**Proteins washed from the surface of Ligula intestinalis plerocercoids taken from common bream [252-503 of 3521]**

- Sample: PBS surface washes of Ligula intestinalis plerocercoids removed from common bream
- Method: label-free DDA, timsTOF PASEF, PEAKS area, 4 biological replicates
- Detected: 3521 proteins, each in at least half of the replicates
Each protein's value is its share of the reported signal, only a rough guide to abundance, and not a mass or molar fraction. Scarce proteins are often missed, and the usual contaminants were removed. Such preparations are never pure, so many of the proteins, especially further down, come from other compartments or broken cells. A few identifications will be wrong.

| Rank | Gene name | Protein name | Organism | Abundance (ppm) | Found in |
| --- | --- | --- | --- | --- | --- |
| 252 | R3I93_005458 | Arp2/3 complex 34 kDa subunit | Phoxinus phoxinus | 860 | 4/4 |
| 253 | R3I93_007442 | C1q domain-containing protein | Phoxinus phoxinus | 850 | 4/4 |
| 254 | R3I93_010704 | AB hydrolase-1 domain-containing protein | Phoxinus phoxinus | 850 | 4/4 |
| 255 | R3I93_019275 | 60S ribosomal protein L18a | Phoxinus phoxinus | 850 | 4/4 |
| 256 | SSLN_LOCUS10775 | T-complex protein 1 subunit epsilon | Schistocephalus solidus | 830 | 4/4 |
| 257 | R3I93_010477 | Plectin/eS10 N-terminal domain-containing protein | Phoxinus phoxinus | 830 | 4/4 |
| 258 | DILT_LOCUS11177 | Alpha-amylase/branching enzyme C-terminal all beta domain-containing protein | Dibothriocephalus latus | 830 | 4/4 |
| 259 | R3I93_002849 | FERM domain-containing protein | Phoxinus phoxinus | 830 | 4/4 |
| 260 | DILT_LOCUS6958 | 40S ribosomal protein S4 | Dibothriocephalus latus | 830 | 4/4 |
| 261 | R3I93_007097 | Ras-related protein Rab-2A | Phoxinus phoxinus | 820 | 4/4 |
| 262 | DILT_LOCUS3403 | Pyruvate kinase | Dibothriocephalus latus | 820 | 4/4 |
| 263 | SSLN_LOCUS489 | J domain-containing protein | Schistocephalus solidus | 820 | 4/4 |
| 264 | R3I93_006113 | Peptidase M14 carboxypeptidase A domain-containing protein | Phoxinus phoxinus | 810 | 4/4 |
| 265 | R3I93_017434 | 26S proteasome non-ATPase regulatory subunit 1 | Phoxinus phoxinus | 810 | 4/4 |
| 266 | R3I93_010938 | Alpha-1,4 glucan phosphorylase | Phoxinus phoxinus | 810 | 4/4 |
| 267 | R3I93_010470 | Hepatocyte growth factor-like protein | Phoxinus phoxinus | 800 | 4/4 |
| 268 | R3I93_005185 | Isocitrate dehydrogenase | Phoxinus phoxinus | 800 | 4/4 |
| 269 | C5I785 | Lactate dehydrogenase B4 | Pimephales promelas | 800 | 4/4 |
| 270 | SSLN_LOCUS18872 | Dynein light chain | Schistocephalus solidus | 800 | 4/4 |
| 271 | SSLN_LOCUS104 | Actin-related protein 3 | Schistocephalus solidus | 800 | 4/4 |
| 272 | R3I93_013655 | Ribosomal protein | Phoxinus phoxinus | 790 | 4/4 |
| 273 | R3I93_015542 | Hypoxanthine phosphoribosyltransferase | Phoxinus phoxinus | 790 | 4/4 |
| 274 | R3I93_000012 | Histone H3 | Phoxinus phoxinus | 790 | 2/4 |
| 275 | RL14 | Large ribosomal subunit protein eL14 | Schistocephalus solidus | 790 | 3/4 |
| 276 | ttr | Transthyretin | Pimephales promelas | 790 | 4/4 |
| 277 | R3I93_011700 | Proteasome subunit alpha type | Phoxinus phoxinus | 790 | 4/4 |
| 278 | DILT_LOCUS10028 | TCTP domain-containing protein | Dibothriocephalus latus | 780 | 4/4 |
| 279 | R3I93_012427 | Proteasome subunit beta | Phoxinus phoxinus | 780 | 4/4 |
| 280 | DILT_LOCUS14991 | ACB domain-containing protein | Dibothriocephalus latus | 780 | 4/4 |
| 281 | AK1A1 | Alcohol dehydrogenase | Schistocephalus solidus | 780 | 4/4 |
| 282 | R3I93_010589 | Serpin domain-containing protein | Phoxinus phoxinus | 780 | 4/4 |
| 283 | I6TH47 | 40S ribosomal protein S4 | Spirometra erinaceieuropaei | 770 | 4/4 |
| 284 | DILT_LOCUS11326 | T-complex protein 1 subunit epsilon | Dibothriocephalus latus | 770 | 4/4 |
| 285 | R3I93_015607 | Elongation factor 1-gamma | Phoxinus phoxinus | 770 | 4/4 |
| 286 | R3I93_001658 | Actin-related protein 2/3 complex subunit | Phoxinus phoxinus | 760 | 4/4 |
| 287 | DILT_LOCUS17070 | Glycolipid transfer protein domain-containing protein | Dibothriocephalus latus | 760 | 3/4 |
| 288 | A0A9E9KVR4 | Glutathione peroxidase | Semotilus atromaculatus | 750 | 4/4 |
| 289 | MCOS_LOCUS5824 | SHSP domain-containing protein | Mesocestoides corti | 750 | 4/4 |
| 290 | RS4 | 40S ribosomal protein S4 | Schistocephalus solidus | 750 | 4/4 |
| 291 | R3I93_022805 | Peptidyl-prolyl cis-trans isomerase | Phoxinus phoxinus | 750 | 4/4 |
| 292 | R3I93_010411 | Cytosol aminopeptidase domain-containing protein | Phoxinus phoxinus | 750 | 4/4 |
| 293 | TCPG | T-complex protein 1 subunit gamma | Schistocephalus solidus | 740 | 4/4 |
| 294 | R3I93_022019 | Cystatin domain-containing protein | Phoxinus phoxinus | 740 | 4/4 |
| 295 | R3I93_009183 | Cell division control protein 42 homolog | Phoxinus phoxinus | 740 | 4/4 |
| 296 | R3I93_005930 | Hemicentin/VWA7 galactose-binding domain-containing protein | Phoxinus phoxinus | 740 | 3/4 |
| 297 | TR163816 | 14-3-3 protein zeta/delta | Schistocephalus solidus | 730 | 4/4 |
| 298 | DILT_LOCUS5839 | Aspartate--tRNA ligase, cytoplasmic | Dibothriocephalus latus | 730 | 4/4 |
| 299 | R3I93_017993 | glutamate dehydrogenase | Phoxinus phoxinus | 720 | 4/4 |
| 300 | R3I93_016738 | F-actin-capping protein subunit beta | Phoxinus phoxinus | 720 | 4/4 |
| 301 | R3I93_018267 | Vinculin | Phoxinus phoxinus | 720 | 4/4 |
| 302 | R3I93_004440 | Small ribosomal subunit protein uS7 | Phoxinus phoxinus | 720 | 4/4 |
| 303 | R3I93_011978 | 14 kDa phosphohistidine phosphatase | Phoxinus phoxinus | 710 | 4/4 |
| 304 | ALF | Fructose-bisphosphate aldolase | Schistocephalus solidus | 710 | 4/4 |
| 305 | DILT_LOCUS8676 | Translation elongation factor EF1B beta/delta subunit guanine nucleotide exchange domain-containing protein | Dibothriocephalus latus | 710 | 4/4 |
| 306 | DILT_LOCUS14042 | UBC core domain-containing protein | Dibothriocephalus latus | 710 | 4/4 |
| 307 | R3I93_003753 | Aldehyde dehydrogenase domain-containing protein | Phoxinus phoxinus | 710 | 4/4 |
| 308 | TR104076 | 3-oxoacyl-[acyl-carrier-protein] reductase FabG | Schistocephalus solidus | 710 | 4/4 |
| 309 | DNJB4 | DnaJ homolog subfamily B member 4 | Schistocephalus solidus | 710 | 4/4 |
| 310 | DILT_LOCUS8799 | 14-3-3 domain-containing protein | Dibothriocephalus latus | 710 | 4/4 |
| 311 | R3I93_014246 | Asparagine--tRNA ligase, cytoplasmic | Phoxinus phoxinus | 700 | 4/4 |
| 312 | R3I93_021609 | Serpin B6 | Phoxinus phoxinus | 700 | 4/4 |
| 313 | R3I93_022069 | Lipocalin/cytosolic fatty-acid binding domain-containing protein | Phoxinus phoxinus | 700 | 4/4 |
| 314 | B7T9J7 | Cu/Zn superoxide dismutase | Pimephales promelas | 700 | 4/4 |
| 315 | R3I93_001953 | Galectin | Phoxinus phoxinus | 700 | 4/4 |
| 316 | R3I93_017307 | Calpain 2, (m/II) large subunit b | Phoxinus phoxinus | 700 | 4/4 |
| 317 | R3I93_001986 | Small ribosomal subunit protein uS8 | Phoxinus phoxinus | 700 | 4/4 |
| 318 | R3I93_013039 | Annexin | Phoxinus phoxinus | 700 | 4/4 |
| 319 | R3I93_022797 | Proteasome subunit alpha type | Phoxinus phoxinus | 690 | 4/4 |
| 320 | R3I93_003048 | Junctional adhesion molecule A | Phoxinus phoxinus | 690 | 4/4 |
| 321 | R3I93_018737 | phosphopyruvate hydratase | Phoxinus phoxinus | 690 | 4/4 |
| 322 | R3I93_007416 | Coatomer subunit alpha | Phoxinus phoxinus | 690 | 4/4 |
| 323 | DILT_LOCUS17256 | AB hydrolase-1 domain-containing protein | Dibothriocephalus latus | 680 | 4/4 |
| 324 | SYDC | Aspartate--tRNA ligase, cytoplasmic | Schistocephalus solidus | 680 | 4/4 |
| 325 | DILT_LOCUS16149 | Uncharacterized protein | Dibothriocephalus latus | 670 | 4/4 |
| 326 | R3I93_007209 | Uroporphyrinogen decarboxylase | Phoxinus phoxinus | 670 | 4/4 |
| 327 | FHL2 | Four and a half LIM domains protein 2 | Schistocephalus solidus | 670 | 4/4 |
| 328 | DILT_LOCUS9196 | Thrombospondin-like N-terminal domain-containing protein | Dibothriocephalus latus | 670 | 4/4 |
| 329 | DILT_LOCUS9233 | CN hydrolase domain-containing protein | Dibothriocephalus latus | 670 | 4/4 |
| 330 | R3I93_003130 | Large ribosomal subunit protein uL11 | Phoxinus phoxinus | 670 | 4/4 |
| 331 | R3I93_002814 | Coronin | Phoxinus phoxinus | 670 | 4/4 |
| 332 | R3I93_021037 | acetyl-CoA C-acetyltransferase | Phoxinus phoxinus | 670 | 4/4 |
| 333 | R3I93_010795 | Proteasome subunit alpha type | Phoxinus phoxinus | 670 | 4/4 |
| 334 | TR132414 | LIM zinc-binding domain-containing protein | Schistocephalus solidus | 670 | 4/4 |
| 335 | DILT_LOCUS6915 | Ornithine aminotransferase | Dibothriocephalus latus | 660 | 4/4 |
| 336 | A0A5K3G3D3 | Adenylosuccinate synthetase | Mesocestoides corti | 660 | 4/4 |
| 337 | SSLN_LOCUS19499 | T-complex protein 1 subunit gamma | Schistocephalus solidus | 660 | 4/4 |
| 338 | DILT_LOCUS4332 | EF-hand domain-containing protein | Dibothriocephalus latus | 660 | 4/4 |
| 339 | R3I93_000116 | Small ribosomal subunit protein eS17 | Phoxinus phoxinus | 650 | 4/4 |
| 340 | R3I93_020644 | Guanidinoacetate N-methyltransferase | Phoxinus phoxinus | 650 | 4/4 |
| 341 | R3I93_016274 | Ribosomal protein L15 | Phoxinus phoxinus | 650 | 3/4 |
| 342 | R3I93_014435 | Spectrin alpha chain, non-erythrocytic 1 | Phoxinus phoxinus | 650 | 4/4 |
| 343 | R3I93_014821 | Ribosomal protein S14 | Phoxinus phoxinus | 650 | 4/4 |
| 344 | epd | Ependymin | Notemigonus crysoleucas | 650 | 4/4 |
| 345 | DILT_LOCUS6725 | CAP N-terminal domain-containing protein | Dibothriocephalus latus | 650 | 4/4 |
| 346 | SYTC | threonine--tRNA ligase | Schistocephalus solidus | 640 | 4/4 |
| 347 | SSLN_LOCUS9059 | 3-oxoacyl-[acyl-carrier-protein] reductase FabG | Schistocephalus solidus | 640 | 4/4 |
| 348 | R3I93_001601 | Insulin-like growth factor-binding protein complex acid labile subunit | Phoxinus phoxinus | 640 | 4/4 |
| 349 | SSLN_LOCUS12308 | AB hydrolase-1 domain-containing protein | Schistocephalus solidus | 640 | 4/4 |
| 350 | DILT_LOCUS19802 | Alpha-D-phosphohexomutase alpha/beta/alpha domain-containing protein | Dibothriocephalus latus | 640 | 4/4 |
| 351 | R3I93_021996 | 60S ribosomal protein L21 | Phoxinus phoxinus | 640 | 4/4 |
| 352 | SSLN_LOCUS16237 | Aspartate--tRNA ligase, cytoplasmic | Schistocephalus solidus | 630 | 4/4 |
| 353 | R3I93_015919 | Cytosolic fatty-acid binding proteins domain-containing protein | Phoxinus phoxinus | 630 | 4/4 |
| 354 | DILT_LOCUS14112 | Tr-type G domain-containing protein | Dibothriocephalus latus | 630 | 4/4 |
| 355 | UB2G1 | Ubiquitin-conjugating enzyme E2 G1 | Schistocephalus solidus | 630 | 4/4 |
| 356 | DILT_LOCUS3886 | UBC core domain-containing protein | Dibothriocephalus latus | 630 | 4/4 |
| 357 | A0A0F6MV79 | T-complex protein 1 subunit epsilon | Spirometra erinaceieuropaei | 620 | 4/4 |
| 358 | R3I93_005797 | Malate dehydrogenase | Phoxinus phoxinus | 620 | 4/4 |
| 359 | DILT_LOCUS4623 | dihydropyrimidinase | Dibothriocephalus latus | 620 | 4/4 |
| 360 | TTAC_LOCUS7977 | Large ribosomal subunit protein eL14 | Hydatigena taeniaeformis | 620 | 3/4 |
| 361 | R3I93_008443 | Pentraxin (PTX) domain-containing protein | Phoxinus phoxinus | 620 | 4/4 |
| 362 | SSLN_LOCUS6120 | threonine--tRNA ligase | Schistocephalus solidus | 620 | 4/4 |
| 363 | SSLN_LOCUS5138 | Ubiquitin-conjugating enzyme E2 G1 | Schistocephalus solidus | 610 | 4/4 |
| 364 | R3I93_006609 | Large ribosomal subunit protein eL24 | Phoxinus phoxinus | 610 | 4/4 |
| 365 | R3I93_011466 | Vitellogenin domain-containing protein | Phoxinus phoxinus | 610 | 3/4 |
| 366 | DILT_LOCUS12026 | Calponin-homology (CH) domain-containing protein | Dibothriocephalus latus | 600 | 4/4 |
| 367 | DILT_LOCUS18005 | Histidine kinase/HSP90-like ATPase domain-containing protein | Dibothriocephalus latus | 590 | 4/4 |
| 368 | DILT_LOCUS19424 | Actin, cytoplasmic | Dibothriocephalus latus | 590 | 4/4 |
| 369 | DILT_LOCUS15801 | NAD-dependent epimerase/dehydratase domain-containing protein | Dibothriocephalus latus | 590 | 4/4 |
| 370 | R3I93_001913 | Coronin | Phoxinus phoxinus | 590 | 4/4 |
| 371 | R3I93_022803 | Sorting nexin-1 | Phoxinus phoxinus | 590 | 4/4 |
| 372 | SSLN_LOCUS8083 | 6-phosphogluconate dehydrogenase, decarboxylating | Schistocephalus solidus | 590 | 4/4 |
| 373 | R3I93_002938 | AP complex subunit beta | Phoxinus phoxinus | 590 | 4/4 |
| 374 | DILT_LOCUS3084 | Uncharacterized protein | Dibothriocephalus latus | 580 | 4/4 |
| 375 | R3I93_006571 | Vitamin K-dependent protein S | Phoxinus phoxinus | 580 | 4/4 |
| 376 | TR167543 | Glycogen [starch] synthase | Schistocephalus solidus | 580 | 4/4 |
| 377 | R3I93_022110 | phosphoenolpyruvate carboxykinase (GTP) | Phoxinus phoxinus | 570 | 4/4 |
| 378 | DILT_LOCUS14614 | Adenosylhomocysteinase | Dibothriocephalus latus | 570 | 4/4 |
| 379 | SSLN_LOCUS1015 | Aldo_ket_red domain-containing protein | Schistocephalus solidus | 560 | 4/4 |
| 380 | DILT_LOCUS7702 | F-actin-capping protein subunit alpha | Dibothriocephalus latus | 560 | 4/4 |
| 381 | R3I93_015892 | Large ribosomal subunit protein uL5 | Phoxinus phoxinus | 560 | 4/4 |
| 382 | DILT_LOCUS12311 | GCS light chain | Dibothriocephalus latus | 560 | 4/4 |
| 383 | DILT_LOCUS14312 | Uncharacterized protein | Dibothriocephalus latus | 560 | 3/4 |
| 384 | R3I93_002589 | thioredoxin-dependent peroxiredoxin | Phoxinus phoxinus | 560 | 4/4 |
| 385 | R3I93_015840 | PCI domain-containing protein | Phoxinus phoxinus | 550 | 4/4 |
| 386 | R3I93_002418 | Myosin-9 | Phoxinus phoxinus | 550 | 4/4 |
| 387 | R3I93_013396 | AMP deaminase | Phoxinus phoxinus | 550 | 4/4 |
| 388 | R3I93_022754 | Histidine ammonia-lyase | Phoxinus phoxinus | 550 | 4/4 |
| 389 | DILT_LOCUS8211 | CS domain-containing protein | Dibothriocephalus latus | 550 | 3/4 |
| 390 | DILT_LOCUS7726 | Uncharacterized protein | Dibothriocephalus latus | 550 | 4/4 |
| 391 | R3I93_000732 | Small ribosomal subunit protein uS15 | Phoxinus phoxinus | 550 | 4/4 |
| 392 | R3I93_005014 | Aspartate--tRNA ligase, cytoplasmic | Phoxinus phoxinus | 550 | 4/4 |
| 393 | R3I93_023074 | Large ribosomal subunit protein uL15 | Phoxinus phoxinus | 540 | 4/4 |
| 394 | R3I93_021247 | T-complex protein 1 subunit theta | Phoxinus phoxinus | 540 | 4/4 |
| 395 | R3I93_012720 | 40S ribosomal protein S24 | Phoxinus phoxinus | 540 | 4/4 |
| 396 | R3I93_015381 | S-(hydroxymethyl)glutathione dehydrogenase | Phoxinus phoxinus | 540 | 4/4 |
| 397 | R3I93_018413 | T-complex protein 1 subunit alpha | Phoxinus phoxinus | 540 | 4/4 |
| 398 | R3I93_004199 | 14-3-3 domain-containing protein | Phoxinus phoxinus | 530 | 4/4 |
| 399 | R3I93_006273 | Glyoxylate reductase/hydroxypyruvate reductase | Phoxinus phoxinus | 530 | 4/4 |
| 400 | ARPC2 | Arp2/3 complex 34 kDa subunit | Schistocephalus solidus | 530 | 4/4 |
| 401 | DILT_LOCUS8145 | BRO1 domain-containing protein | Dibothriocephalus latus | 530 | 4/4 |
| 402 | R3I93_020195 | Proteasome subunit alpha type | Phoxinus phoxinus | 530 | 4/4 |
| 403 | DILT_LOCUS5167 | Uncharacterized protein | Dibothriocephalus latus | 530 | 4/4 |
| 404 | R3I93_007180 | Eukaryotic translation initiation factor 5A | Phoxinus phoxinus | 530 | 4/4 |
| 405 | R3I93_019997 | T-complex protein 1 subunit beta | Phoxinus phoxinus | 520 | 4/4 |
| 406 | DILT_LOCUS15854 | Uncharacterized protein | Dibothriocephalus latus | 520 | 4/4 |
| 407 | DILT_LOCUS5262 | Uncharacterized protein | Dibothriocephalus latus | 520 | 4/4 |
| 408 | DILT_LOCUS7113 | vesicle-fusing ATPase | Dibothriocephalus latus | 520 | 4/4 |
| 409 | GDIR1 | Rho GDP-dissociation inhibitor 1 | Schistocephalus solidus | 520 | 4/4 |
| 410 | DILT_LOCUS12358 | GTP-binding nuclear protein | Dibothriocephalus latus | 510 | 4/4 |
| 411 | R3I93_015842 | Importin N-terminal domain-containing protein | Phoxinus phoxinus | 510 | 4/4 |
| 412 | DILT_LOCUS18412 | threonine--tRNA ligase | Dibothriocephalus latus | 510 | 4/4 |
| 413 | DILT_LOCUS8644 | TGS domain-containing protein | Dibothriocephalus latus | 510 | 4/4 |
| 414 | R3I93_011709 | Transthyretin | Phoxinus phoxinus | 510 | 4/4 |
| 415 | R3I93_018638 | NSFL1 cofactor p47 | Phoxinus phoxinus | 510 | 4/4 |
| 416 | R3I93_020642 | Small ribosomal subunit protein uS19 | Phoxinus phoxinus | 510 | 4/4 |
| 417 | DILT_LOCUS8232 | T-complex protein 1 subunit theta | Dibothriocephalus latus | 500 | 4/4 |
| 418 | R3I93_009465 | Peptidase M20 dimerisation domain-containing protein | Phoxinus phoxinus | 500 | 4/4 |
| 419 | R3I93_015848 | Prolyl endopeptidase | Phoxinus phoxinus | 500 | 4/4 |
| 420 | DILT_LOCUS12382 | NAC-A/B domain-containing protein | Dibothriocephalus latus | 500 | 4/4 |
| 421 | DILT_LOCUS9567 | Pyruvate kinase | Dibothriocephalus latus | 500 | 4/4 |
| 422 | TR89309 | HEAT-like repeat | Schistocephalus solidus | 490 | 4/4 |
| 423 | DILT_LOCUS16011 | Biotin carboxylation domain-containing protein | Dibothriocephalus latus | 490 | 4/4 |
| 424 | R3I93_001705 | Small ribosomal subunit protein uS17 | Phoxinus phoxinus | 490 | 4/4 |
| 425 | DILT_LOCUS3747 | Tubulin beta chain | Dibothriocephalus latus | 490 | 4/4 |
| 426 | R3I93_022720 | C-factor-like | Phoxinus phoxinus | 490 | 4/4 |
| 427 | R3I93_009146 | T-complex protein 1 subunit gamma | Phoxinus phoxinus | 490 | 4/4 |
| 428 | DILT_LOCUS8307 | Glycosyl hydrolase family 13 catalytic domain-containing protein | Dibothriocephalus latus | 490 | 4/4 |
| 429 | R3I93_010501 | Phospholipid transfer protein | Phoxinus phoxinus | 490 | 4/4 |
| 430 | DILT_LOCUS249 | proteasome endopeptidase complex | Dibothriocephalus latus | 490 | 4/4 |
| 431 | R3I93_009898 | Proteasome subunit beta | Phoxinus phoxinus | 490 | 4/4 |
| 432 | R3I93_015252 | KOW domain-containing protein | Phoxinus phoxinus | 480 | 4/4 |
| 433 | DILT_LOCUS3607 | Uncharacterized protein | Dibothriocephalus latus | 480 | 4/4 |
| 434 | R3I93_006364 | AFP-like domain-containing protein | Phoxinus phoxinus | 480 | 4/4 |
| 435 | R3I93_019211 | HMG box domain-containing protein | Phoxinus phoxinus | 480 | 4/4 |
| 436 | BUP1 | Beta-ureidopropionase | Schistocephalus solidus | 480 | 4/4 |
| 437 | SSLN_LOCUS9915 | 14_3_3 domain-containing protein | Schistocephalus solidus | 480 | 4/4 |
| 438 | SSLN_LOCUS6752 | TOG domain-containing protein | Schistocephalus solidus | 480 | 4/4 |
| 439 | R3I93_001935 | 17-beta-hydroxysteroid dehydrogenase 14 | Phoxinus phoxinus | 480 | 4/4 |
| 440 | DILT_LOCUS15202 | NADP-dependent oxidoreductase domain-containing protein | Dibothriocephalus latus | 480 | 4/4 |
| 441 | R3I93_015415 | RRM domain-containing protein | Phoxinus phoxinus | 470 | 4/4 |
| 442 | R3I93_018781 | Peptidase M24 domain-containing protein | Phoxinus phoxinus | 470 | 4/4 |
| 443 | R3I93_016308 | Chloride intracellular channel protein | Phoxinus phoxinus | 470 | 4/4 |
| 444 | HNAJ_LOCUS9602 | 40S ribosomal protein S4 | Rodentolepis nana | 470 | 4/4 |
| 445 | DILT_LOCUS4785 | Troponin I | Dibothriocephalus latus | 470 | 4/4 |
| 446 | R3I93_020103 | Multifunctional fusion protein | Phoxinus phoxinus | 470 | 4/4 |
| 447 | DILT_LOCUS3491 | DUF5734 domain-containing protein | Dibothriocephalus latus | 470 | 4/4 |
| 448 | R3I93_014657 | Syncollin | Phoxinus phoxinus | 460 | 4/4 |
| 449 | R3I93_019589 | NADP-dependent oxidoreductase domain-containing protein | Phoxinus phoxinus | 460 | 3/4 |
| 450 | R3I93_013800 | CN hydrolase domain-containing protein | Phoxinus phoxinus | 460 | 4/4 |
| 451 | R3I93_009485 | Gamma-glutamylcyclotransferase | Phoxinus phoxinus | 460 | 4/4 |
| 452 | R3I93_011014 | Large ribosomal subunit protein uL13 | Phoxinus phoxinus | 450 | 4/4 |
| 453 | R3I93_012691 | Phosphoglycerate mutase | Phoxinus phoxinus | 450 | 4/4 |
| 454 | HDID_LOCUS7341 | CN hydrolase domain-containing protein | Hymenolepis diminuta | 450 | 3/4 |
| 455 | EgrG_000482700 | Beta ureidopropionase | Echinococcus granulosus | 450 | 3/4 |
| 456 | SSLN_LOCUS2719 | CN hydrolase domain-containing protein | Schistocephalus solidus | 450 | 3/4 |
| 457 | DILT_LOCUS724 | Fibronectin type-III domain-containing protein | Dibothriocephalus latus | 450 | 4/4 |
| 458 | R3I93_002781 | RanBD1 domain-containing protein | Phoxinus phoxinus | 450 | 4/4 |
| 459 | R3I93_014316 | Large ribosomal subunit protein eL28 | Phoxinus phoxinus | 440 | 4/4 |
| 460 | R3I93_018551 | IF rod domain-containing protein | Phoxinus phoxinus | 440 | 4/4 |
| 461 | DILT_LOCUS2148 | CABIT domain-containing protein | Dibothriocephalus latus | 440 | 3/4 |
| 462 | R3I93_009722 | Peptidase M24 domain-containing protein | Phoxinus phoxinus | 440 | 4/4 |
| 463 | DILT_LOCUS10604 | ubiquitinyl hydrolase 1 | Dibothriocephalus latus | 440 | 4/4 |
| 464 | SM21 | Antigen Sm21.7 | Schistocephalus solidus | 440 | 4/4 |
| 465 | R3I93_011536 | Serpin domain-containing protein | Phoxinus phoxinus | 440 | 4/4 |
| 466 | RS11 | Small ribosomal subunit protein uS17 | Pimephales promelas | 440 | 4/4 |
| 467 | R3I93_011589 | PurE domain-containing protein | Phoxinus phoxinus | 440 | 4/4 |
| 468 | DILT_LOCUS12161 | Ribosomal protein L30 ferredoxin-like fold domain-containing protein | Dibothriocephalus latus | 440 | 3/4 |
| 469 | R3I93_013976 | Peptidase M12B domain-containing protein | Phoxinus phoxinus | 440 | 4/4 |
| 470 | R3I93_007456 | Calsequestrin | Phoxinus phoxinus | 430 | 3/4 |
| 471 | R3I93_003354 | Cathepsin L | Phoxinus phoxinus | 430 | 2/4 |
| 472 | DILT_LOCUS5416 | Aminotransferase class I/classII large domain-containing protein | Dibothriocephalus latus | 430 | 4/4 |
| 473 | R3I93_008499 | NAD(P)-binding domain-containing protein | Phoxinus phoxinus | 430 | 4/4 |
| 474 | R3I93_017192 | Tr-type G domain-containing protein | Phoxinus phoxinus | 430 | 4/4 |
| 475 | R3I93_010993 | 2,3-bisphosphoglycerate 3-phosphatase | Phoxinus phoxinus | 430 | 4/4 |
| 476 | R3I93_001604 | Histone H3 | Phoxinus phoxinus | 430 | 2/4 |
| 477 | R3I93_000530 | AAA+ ATPase domain-containing protein | Phoxinus phoxinus | 430 | 4/4 |
| 478 | R3I93_013917 | Cytosol aminopeptidase domain-containing protein | Phoxinus phoxinus | 430 | 4/4 |
| 479 | DILT_LOCUS16654 | Glycogen debranching enzyme central domain-containing protein | Dibothriocephalus latus | 430 | 4/4 |
| 480 | AARS | Alanine--tRNA ligase | Phoxinus phoxinus | 430 | 4/4 |
| 481 | R3I93_019529 | Uridylate-specific endoribonuclease | Phoxinus phoxinus | 420 | 4/4 |
| 482 | R3I93_014714 | Pyruvate carboxylase | Phoxinus phoxinus | 420 | 4/4 |
| 483 | DILT_LOCUS9131 | Glutathione S-transferase C-terminal domain-containing protein | Dibothriocephalus latus | 420 | 4/4 |
| 484 | GBLP | Small ribosomal subunit protein RACK1 | Schistocephalus solidus | 420 | 4/4 |
| 485 | R3I93_005261 | 60 kDa heat shock protein, mitochondrial | Phoxinus phoxinus | 420 | 4/4 |
| 486 | DILT_LOCUS12558 | Filamin | Dibothriocephalus latus | 420 | 4/4 |
| 487 | R3I93_002751 | Phosphatidylethanolamine-binding protein 1 | Phoxinus phoxinus | 420 | 4/4 |
| 488 | R3I93_005796 | UTP--glucose-1-phosphate uridylyltransferase | Phoxinus phoxinus | 420 | 4/4 |
| 489 | R3I93_015934 | Proteasome subunit beta | Phoxinus phoxinus | 420 | 4/4 |
| 490 | R3I93_021462 | Sarcosine dehydrogenase | Phoxinus phoxinus | 420 | 4/4 |
| 491 | TASK_LOCUS4358 | Tubulin alpha chain | Taenia asiatica | 410 | 4/4 |
| 492 | ACT | Actin | Schistocephalus solidus | 410 | 4/4 |
| 493 | DILT_LOCUS3461 | Ig-like domain-containing protein | Dibothriocephalus latus | 410 | 4/4 |
| 494 | R3I93_020019 | 60S ribosomal protein L37a | Phoxinus phoxinus | 410 | 4/4 |
| 495 | R3I93_020203 | Glutathione peroxidase | Phoxinus phoxinus | 410 | 4/4 |
| 496 | R3I93_020292 | Large ribosomal subunit protein eL22 | Phoxinus phoxinus | 410 | 4/4 |
| 497 | R3I93_010148 | Hyaluronan/mRNA-binding protein domain-containing protein | Phoxinus phoxinus | 410 | 4/4 |
| 498 | DILT_LOCUS9756 | BSD domain-containing protein | Dibothriocephalus latus | 410 | 4/4 |
| 499 | R3I93_003231 | Ependymin | Phoxinus phoxinus | 410 | 4/4 |
| 500 | R3I93_000311 | T-complex protein 1 subunit eta | Phoxinus phoxinus | 400 | 4/4 |
| 501 | HNAJ_LOCUS4732 | CN hydrolase domain-containing protein | Rodentolepis nana | 400 | 2/4 |
| 502 | WMSIL1_LOCUS778 | Transgelin | Hymenolepis diminuta | 400 | 2/4 |
| 503 | HDID_LOCUS8126 | Transgelin | Hymenolepis diminuta | 400 | 2/4 |